RRM3 (ATP-dependent DNA helicase RRM3), Saccharomyces cerevisiae

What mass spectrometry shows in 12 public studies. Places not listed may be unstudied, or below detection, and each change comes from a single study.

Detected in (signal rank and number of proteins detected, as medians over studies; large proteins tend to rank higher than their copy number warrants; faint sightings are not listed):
cultured cells; #2800 of 4100 (3 studies, 1700 to 4000)

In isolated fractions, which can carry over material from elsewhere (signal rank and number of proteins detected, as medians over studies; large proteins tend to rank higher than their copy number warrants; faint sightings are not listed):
cultured cells, chromatin; #500 of 4300 (2 studies, 400 to 600)
cultured cells, nucleus; #900 of 3400 (1 study)

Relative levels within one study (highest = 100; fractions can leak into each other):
fractions of cultured cells: carbonate-washed membranes 100, ER membranes, Rtn1 immunoisolation 95, crude membranes 55, whole 25

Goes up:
desiccated and rehydrated soluble fraction vs total lysate — clarified lysate of Saccharomyces cerevisiae BY4742 cells from log-phase culture — 4.3x (n=3)
prior heat shock vs no heat shock, 1 h glucose starvation — haploid Saccharomyces cerevisiae cells grown in SCD medium — 1.6x (n=4)

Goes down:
ups1Δ vs wild type — Saccharomyces cerevisiae cells grown in synthetic complete glucose medium — 6.9x (n=4)
Zeocin vs untreated, in wild-type cells — chromatin fraction of alpha-factor G1-arrested Saccharomyces cerevisiae cells — 1.9x (n=3)

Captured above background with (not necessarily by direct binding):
HA-PUB1 mutant N pull-down vs background control pull-down — anti-HA pull-downs from Saccharomyces cerevisiae cell lysates — 2.4x (n=5)

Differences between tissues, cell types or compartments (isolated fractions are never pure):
Elo3-isolated ER membranes vs whole cell lysate — Saccharomyces cerevisiae cells expressing Elo3 bait grown in SCD complete medium — 4.5x higher (n=3)
Rtn1-isolated ER membranes vs whole cell lysate — Saccharomyces cerevisiae cells expressing Rtn1 bait grown in SCD complete medium — 4.4x higher (n=3)

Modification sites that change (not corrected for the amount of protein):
S125 phosphorylation (P38766): rapamycin for 1 h vs untreated, in npr1 deletion cells — Saccharomyces cerevisiae cells grown in synthetic dextrose complete medium — 2.8x lower (n=3)
S125 phosphorylation (P38766): nitrogen starvation vs exponential growth, wild type — Saccharomyces cerevisiae wild-type cells grown in synthetic dextrose complete medium — 3.7x lower (n=6)
S216 phosphorylation (P38766): nitrogen starvation vs exponential growth, wild type — Saccharomyces cerevisiae wild-type cells grown in synthetic dextrose complete medium — 6.7x lower (n=6)
S85 phosphorylation (P38766): nitrogen starvation vs exponential growth, wild type — Saccharomyces cerevisiae wild-type cells grown in synthetic dextrose complete medium — 2.6x lower (n=6)